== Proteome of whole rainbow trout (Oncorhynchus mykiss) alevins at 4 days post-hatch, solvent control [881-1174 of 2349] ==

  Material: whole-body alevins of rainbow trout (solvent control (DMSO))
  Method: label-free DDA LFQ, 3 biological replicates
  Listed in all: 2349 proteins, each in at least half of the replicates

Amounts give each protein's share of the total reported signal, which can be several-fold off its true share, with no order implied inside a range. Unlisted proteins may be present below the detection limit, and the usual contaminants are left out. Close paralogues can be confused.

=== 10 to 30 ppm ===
Ependymin-1 (epd1); sex hormone-binding globulin precursor (NP_001117709.1); apolipoprotein CII precursor (NP_001117732.1); superoxide dismutase (NP_001117801.1); calpastatin long (NP_001118010.1); zona pellucida glycoprotein 2.3 precursor (NP_001118072.1); translocon-associated protein subunit alpha precursor (NP_001118198.1); CF115 protein (NP_001154032.1); glutathione S-transferase omega-1 (NP_001154090.1); coatomer subunit delta (NP_001157541.1); eukaryotic translation initiation factor 3 subunit M (NP_001158573.1); NADH dehydrogenase 1 alpha subcomplex subunit 2 (NP_001158671.1); 14-3-3 protein gamma-1 (Q6UFZ3); lysosomal alpha-mannosidase (XP_021412083.1); glial fibrillary acidic protein-like (XP_021412585.1); myosin-10 isoform X3 (XP_021412653.1); myomesin-2-like isoform X2 (XP_021412744.1); phosphoribosyl pyrophosphate synthase-associated protein 1-like isoform X2 (XP_021412879.1); ATP-citrate synthase isoform X2 (XP_021413372.1); DNA replication licensing factor mcm5-like (XP_021413884.1); THO complex subunit 4 isoform X2 (XP_021413943.1); tropomodulin-4-like (XP_021414746.1); peptidyl-prolyl cis-trans isomerase NIMA-interacting 1 (XP_021414937.1); RNA-binding protein 8A isoform X2 (XP_021415272.1); fatty acid-binding protein, heart-like (XP_021415488.1); small nuclear ribonucleoprotein Sm D1 isoform X2 (XP_021415497.1); acidic leucine-rich nuclear phosphoprotein 32 family member E-like (XP_021416130.1); ras GTPase-activating protein-binding protein 1-like (XP_021417518.1).
adenylate kinase 2, mitochondrial-like isoform X2 (XP_021417717.1); lipocalin (XP_021418022.1); myotrophin (XP_021419571.1); cytoskeleton-associated protein 4 (XP_021419663.1); ras-related protein Rap-1b (XP_021419826.1); C-reactive protein-like (XP_021421009.1); structural maintenance of chromosomes protein 1A (XP_021421515.1); chromobox protein homolog 5-like (XP_021421617.1); troponin C, slow skeletal and cardiac muscles-like (XP_021422114.1); transketolase-like (XP_021422235.1); prostaglandin E synthase 3-like (XP_021422307.1); F-actin-capping protein subunit alpha-1-like (XP_021422638.1); host cell factor 1-like (XP_021422836.1); gamma-crystallin M2-like (XP_021423029.1); THO complex subunit 4-like (XP_021423727.1); rho GDP-dissociation inhibitor 1-like (XP_021423729.1); actin-related protein 2-A-like (XP_021423834.1); eukaryotic translation initiation factor 2 subunit 2-like (XP_021424108.1); glutaredoxin-1-like (XP_021424326.1); transketolase-like isoform X4 (XP_021424394.1); myosin heavy chain, fast skeletal muscle-like (XP_021424536.1); tubulin alpha chain-like (XP_021424713.1); heterogeneous nuclear ribonucleoprotein A1-like isoform X3 (XP_021424805.1); trimeric intracellular cation channel type A-like (XP_021424810.1); serine/arginine-rich splicing factor 3-like (XP_021425002.1); carboxylesterase 5A-like isoform X2 (XP_021425166.1); splicing factor 3B subunit 3 (XP_021425524.1); poly(rC)-binding protein 2 (XP_021425806.1).
glycerol-3-phosphate dehydrogenase (XP_021425824.1); pyruvate dehydrogenase E1 component subunit beta, mitochondrial-like, partial (XP_021425850.1); histone-binding protein RBBP7 (XP_021426335.1); actin-related protein 2/3 complex subunit 2 (XP_021426421.1); tubulin alpha-1A chain-like (XP_021426556.1); ELAV-like protein 1 isoform X2 (XP_021426769.1); ribose-phosphate pyrophosphokinase 2-like (XP_021426940.1); glycerol-3-phosphate dehydrogenase (XP_021426989.1); ATP synthase-coupling factor 6, mitochondrial-like (XP_021427214.1); NADH dehydrogenase [ubiquinone] flavoprotein 1, mitochondrial-like (XP_021427227.1); lens epithelium-derived growth factor-like isoform X3 (XP_021427456.1); acyl-protein thioesterase 2-like isoform X2 (XP_021427549.1); glyceraldehyde-3-phosphate dehydrogenase-like (XP_021427621.1); nuclear transport factor 2-like (XP_021427905.1); peptidyl-prolyl cis-trans isomerase FKBP9-like (XP_021428120.1); casein kinase II subunit alpha-like (XP_021428355.1); tyrosine--tRNA ligase, cytoplasmic (XP_021428462.1); hydroxyacyl-coenzyme A dehydrogenase, mitochondrial (XP_021429058.1); trifunctional enzyme subunit alpha, mitochondrial-like (XP_021429518.1); dihydrolipoyllysine-residue succinyltransferase component of 2-oxoglutarate dehydrogenase complex, mitochondrial-like isoform X2 (XP_021430075.1); collagen alpha-1(XII) chain-like (XP_021430297.1); cystathionine gamma-lyase-like (XP_021430684.1); histone H1.0-B-like (XP_021431204.1); prolyl 4-hydroxylase subunit alpha-1-like (XP_021431509.1); proteasome activator complex subunit 3-like (XP_021431620.1); cytochrome b-c1 complex subunit 2, mitochondrial (XP_021431874.1); protein phosphatase 1G-like (XP_021431962.1); gamma-crystallin M2-like (XP_021432388.1).
lumican-like (XP_021432624.1); NADH-cytochrome b5 reductase 3-like (XP_021432779.1); FACT complex subunit SPT16 (XP_021433425.1); alpha-actinin-3-like (XP_021433499.1); NADH dehydrogenase [ubiquinone] iron-sulfur protein 2, mitochondrial (XP_021433643.1); cytoplasmic aconitate hydratase (XP_021433768.1); ependymin-like (XP_021433884.1); glycogen phosphorylase, muscle form (XP_021433885.1); fatty acid-binding protein, intestinal-like (XP_021433980.1); macrosialin-like (XP_021433991.1); ubiquitin carboxyl-terminal hydrolase isozyme L3 (XP_021434288.1); scaffold attachment factor B2-like isoform X2 (XP_021435058.1); S-formylglutathione hydrolase (XP_021435163.1); gamma-crystallin M3-like (XP_021435342.1); cytochrome c (XP_021435467.1); tropomyosin alpha-4 chain isoform X3 (XP_021435749.1); pterin-4-alpha-carbinolamine dehydratase (XP_021435854.1); cysteine sulfinic acid decarboxylase-like (XP_021435938.1); tumor-associated calcium signal transducer 2-like (XP_021435954.1); glutamate dehydrogenase, mitochondrial isoform X1 (XP_021436034.1); eukaryotic translation initiation factor 4E-like isoform X2 (XP_021436527.1); dipeptidyl peptidase 1-like (XP_021437213.1); RNA-binding protein FUS-like isoform X6 (XP_021437547.1); RNA-binding protein Nova-1-like (XP_021437691.1); TRPM8 channel-associated factor homolog (XP_021437813.1); periostin-like isoform X2 (XP_021438056.1); 14-3-3C2 protein isoform X1 (XP_021438652.1); beta-crystallin B1-like (XP_021438670.1).
bifunctional epoxide hydrolase 2-like (XP_021438740.1); alpha-actinin-1-like, partial (XP_021438757.1); C-terminal-binding protein 2-like (XP_021438849.1); transforming growth factor-beta-induced protein ig-h3-like (XP_021438915.1); matrin-3-like (XP_021438938.1); heat shock 70 kDa protein 4-like (XP_021438973.1); histidine--tRNA ligase, cytoplasmic-like isoform X2 (XP_021439599.1); calnexin-like isoform X3 (XP_021439756.1); glutathione S-transferase P-like (XP_021439857.1); fatty acid-binding protein, adipocyte-like (XP_021440549.1); apolipoprotein B-100 (XP_021440760.1); cofilin-2-like (XP_021440892.1); proteasome subunit alpha type-3 isoform X2 (XP_021440901.1); galectin-5-like isoform X2 (XP_021440913.1); serine/arginine-rich splicing factor 5-like (XP_021441118.1); caprin-1-like (XP_021441201.1); lactoylglutathione lyase (XP_021441371.1); 3-hydroxyisobutyrate dehydrogenase, mitochondrial-like (XP_021441596.1); mucin-2-like (XP_021442066.1); CD81 antigen-like (XP_021442086.1); U2 small nuclear ribonucleoprotein A-like (XP_021442461.1); reticulon-2-like isoform X4 (XP_021443095.1); SUMO-activating enzyme subunit 1 (XP_021443367.1); selenium-binding protein 1-like isoform X2 (XP_021443513.1); SH3 domain-binding glutamic acid-rich-like protein isoform X50 (XP_021443858.1); GMP synthase [glutamine-hydrolyzing] isoform X1 (XP_021444157.1); protein transport protein Sec61 subunit beta-like (XP_021444328.1); collagen alpha-1(XI) chain-like (XP_021444349.1).
protein arginine N-methyltransferase 5-like isoform X2 (XP_021444685.1); complement factor H-like isoform X5 (XP_021445629.1); proline-rich protein 36-like (XP_021445670.1); serine/arginine repetitive matrix protein 1-like (XP_021445701.1); glutathione S-transferase kappa 1-like isoform X3 (XP_021445871.1); V-type proton ATPase subunit G 1-like (XP_021446380.1); syntaxin-binding protein 1-like (XP_021446447.1); histone-lysine N-methyltransferase Smyd1-like isoform X2 (XP_021446644.1); peroxiredoxin-5, mitochondrial-like (XP_021446903.1); EH domain-containing protein 1-like (XP_021446913.1); pyruvate dehydrogenase E1 component subunit alpha, mitochondrial-like isoform X2 (XP_021447060.1); dipeptidyl peptidase 3 (XP_021447153.1); sodium-dependent phosphate transport protein 2A-like (XP_021447250.1); ubiquitin carboxyl-terminal hydrolase isozyme L1-like (XP_021447812.1); SUMO-activating enzyme subunit 2 (XP_021448309.1); myosin regulatory light chain 2, skeletal muscle isoform type 2-like, partial (XP_021448473.1); medium-chain specific acyl-CoA dehydrogenase, mitochondrial (XP_021449825.1); type-4 ice-structuring protein LS-12-like (XP_021449847.1); electron transfer flavoprotein subunit beta-like isoform X1 (XP_021450782.1); heterogeneous nuclear ribonucleoprotein A3-like (XP_021452897.1); 10 kDa heat shock protein, mitochondrial isoform X2 (XP_021453081.1); splicing factor 3B subunit 1 isoform X2 (XP_021453086.1); gamma-crystallin M3-like (XP_021453106.1); nebulin (XP_021453115.1); apolipoprotein A-I-like (XP_021453338.1); creatine kinase U-type, mitochondrial-like (XP_021454371.1); vesicle-trafficking protein SEC22b-B-like isoform X2 (XP_021454752.1); fructose-bisphosphate aldolase A-like (XP_021455525.1).
U1 small nuclear ribonucleoprotein 70 kDa-like (XP_021455552.1); afadin- and alpha-actinin-binding protein isoform X3 (XP_021455637.1); 5-3 exoribonuclease 2-like (XP_021455841.1); collagen alpha-1(XII) chain-like isoform X4 (XP_021455851.1); CAD protein isoform X2 (XP_021456197.1); excitatory amino acid transporter 2-like isoform X2 (XP_021456321.1); low molecular weight phosphotyrosine protein phosphatase isoform X3 (XP_021456464.1); actin, alpha cardiac muscle 1-like (XP_021456660.1); myosin-13-like (XP_021456905.1); ras-related protein Rab-10 (XP_021457178.1); asparagine--tRNA ligase, cytoplasmic (XP_021457205.1); thioredoxin-like protein 1 (XP_021457208.1); histidine triad nucleotide-binding protein 1 (XP_021457241.1); proteasome subunit beta type-7 isoform X2 (XP_021457394.1); 60S ribosomal protein L35 (XP_021457442.1); D-dopachrome decarboxylase-A-like (XP_021457462.1); transcriptional activator protein Pur-beta-like (XP_021457627.1); nucleolysin TIA-1 isoform X5 (XP_021457805.1); dimethylglycine dehydrogenase, mitochondrial (XP_021457812.1); actin-related protein 2/3 complex subunit 3-like (XP_021457956.1); phosphoglycerate mutase 2-like isoform X1 (XP_021457989.1); intracellular hyaluronan-binding protein 4-like (XP_021458018.1); ATP synthase subunit e, mitochondrial (XP_021458507.1); creatine kinase S-type, mitochondrial-like (XP_021458551.1); heterogeneous nuclear ribonucleoprotein K-like isoform X6 (XP_021458675.1); vimentin-like (XP_021458834.1); sodium/potassium-transporting ATPase subunit beta-233-like (XP_021459196.1); ATP synthase subunit delta, mitochondrial-like (XP_021459425.1).
gelsolin-like (XP_021460111.1); protein mago nashi homolog (XP_021460227.1); complement factor H-like isoform X1 (XP_021460372.1); rab GDP dissociation inhibitor beta-like (XP_021460576.1); threonine--tRNA ligase, cytoplasmic-like (XP_021460752.1); mesencephalic astrocyte-derived neurotrophic factor-like (XP_021460844.1); endoplasmin-like (XP_021460947.1); cytochrome c oxidase subunit 6A, mitochondrial-like (XP_021461413.1); dihydropyrimidinase-related protein 2-like (XP_021461575.1); RNA-binding protein EWS-like isoform X7 (XP_021461792.1); septin-2-like (XP_021461918.1); enoyl-CoA hydratase, mitochondrial (XP_021461923.1); tenascin-like isoform X2 (XP_021462088.1); calcium/calmodulin-dependent protein kinase type II subunit beta-like (XP_021462300.1); NADH dehydrogenase [ubiquinone] iron-sulfur protein 3, mitochondrial-like (XP_021462617.1); vacuolar protein sorting-associated protein 35 isoform X3 (XP_021462748.1); dnaJ homolog subfamily A member 2-like (XP_021462763.1); guanine nucleotide-binding protein G(o) subunit alpha-like (XP_021463097.1); tubulin beta-3 chain-like (XP_021463140.1); importin-7-like (XP_021463311.1); tropomyosin alpha-1 chain isoform X1 (XP_021463435.1); gamma-crystallin M3-like (XP_021464107.1); lanC-like protein 1 (XP_021464129.1); splicing factor U2AF 35 kDa subunit-like isoform X4 (XP_021464156.1); polypyrimidine tract-binding protein 1-like isoform X1 (XP_021464279.1); retinol dehydrogenase 7-like (XP_021464354.1); desmin-like (XP_021464454.1); carbonyl reductase (XP_021464593.1).
eukaryotic translation initiation factor 6 (XP_021464772.1); exportin-2-like (XP_021465672.1); citrate synthase, mitochondrial-like (XP_021465825.1); ubiquitin-conjugating enzyme E2 variant 1-like (XP_021466304.1); small nuclear ribonucleoprotein-associated protein B (XP_021466353.1); lysosomal protective protein (XP_021466360.1); DNA replication licensing factor MCM2 (XP_021466399.1); protein SEC13 homolog (XP_021466415.1); DNA replication licensing factor MCM3-like (XP_021466975.1); ryanodine receptor 3-like (XP_021466985.1); heterogeneous nuclear ribonucleoprotein Q-like isoform X6 (XP_021467344.1); ATP-binding cassette sub-family F member 2-like (XP_021468367.1); profilin-2-like isoform X2 (XP_021468491.1); gap junction delta-4 protein-like (XP_021468835.1); DNA replication licensing factor mcm4 (XP_021469221.1); Niemann-Pick C1 protein-like (XP_021469331.1); annexin A11-like (XP_021469663.1); mitochondrial 2-oxoglutarate/malate carrier protein (XP_021469807.1); elongation factor 1-delta-like, partial (XP_021469843.1); membrane-associated guanylate kinase, WW and PDZ domain-containing protein 1-like (XP_021470071.1); heterogeneous nuclear ribonucleoprotein C-like (XP_021470433.1); eukaryotic translation initiation factor 5A-1 (XP_021470936.1); dihydropyrimidinase-related protein 2-like (XP_021470939.1); protein RCC2 homolog (XP_021471413.1); NSFL1 cofactor p47-like isoform X2 (XP_021471657.1); microtubule-associated protein RP/EB family member 1-like isoform X2 (XP_021472165.1); translocon-associated protein subunit delta-like (XP_021472498.1); serine/arginine-rich splicing factor 1B-like (XP_021472979.1).
H/ACA ribonucleoprotein complex subunit 2 (XP_021473240.1); small nuclear ribonucleoprotein Sm D2-like isoform X2 (XP_021473267.1); sorcin isoform X1 (XP_021473418.1); hypoxia up-regulated protein 1-like (XP_021473458.1); serpin H1-like (XP_021473803.1); acetyl-CoA acetyltransferase, mitochondrial (XP_021473807.1); neuronal migration protein doublecortin (XP_021474337.1); peroxiredoxin-4-like (XP_021474419.1); matrin-3-like (XP_021474449.1); ruvB-like 2 (XP_021474688.1); myosin-7 (XP_021475756.1); thioredoxin domain-containing protein 5-like (XP_021475794.1); muscle-related coiled-coil protein-like (XP_021475864.1); protein disulfide-isomerase A4 (XP_021476068.1); copine-3 isoform X2 (XP_021476250.1); transmembrane emp24 domain-containing protein 7-like (XP_021476540.1); endoplasmic reticulum resident protein 44-like (XP_021476558.1); ubiquitin-conjugating enzyme E2 D4 (XP_021477226.1); protein S100-A16-like (XP_021477338.1); low molecular weight neuronal intermediate filament-like (XP_021477609.1); protein S100-A1-like isoform X2 (XP_021477621.1); apoptosis-inducing factor 1, mitochondrial isoform X8 (XP_021478853.1); transgelin-2-like (XP_021478966.1); non-histone chromosomal protein HMG-14-like (XP_021479146.1); arginine--tRNA ligase, cytoplasmic-like (XP_021479295.1); serine/arginine-rich splicing factor 7-like (XP_021479531.1); heterogeneous nuclear ribonucleoprotein H-like isoform X4 (XP_021479890.1); aldehyde dehydrogenase family 16 member A1 (XP_021480089.1).
6-phosphogluconolactonase isoform X2 (XP_021480175.1); eukaryotic translation initiation factor 1 (XP_021480381.1); glycylpeptide N-tetradecanoyltransferase 1-like isoform X6 (XP_021480438.1); LIM and SH3 domain protein 1-like (XP_021480441.1); ras-related protein Rab-5C-like (XP_021480508.1); eukaryotic translation initiation factor 3 subunit G-like isoform X2 (XP_021480914.1); transcription activator BRG1-like (XP_021481010.1); branched-chain-amino-acid aminotransferase, cytosolic-like (XP_021481188.1); elongin-B (XP_021481242.1); cytochrome b-c1 complex subunit 2, mitochondrial-like (XP_021481387.1); enoyl-CoA delta isomerase 1, mitochondrial-like (XP_021481517.1); mitogen-activated protein kinase 1-like (XP_021481741.1); reticulocalbin-3 isoform X2 (XP_021481746.1); sarcoplasmic reticulum histidine-rich calcium-binding protein-like (XP_021481763.1).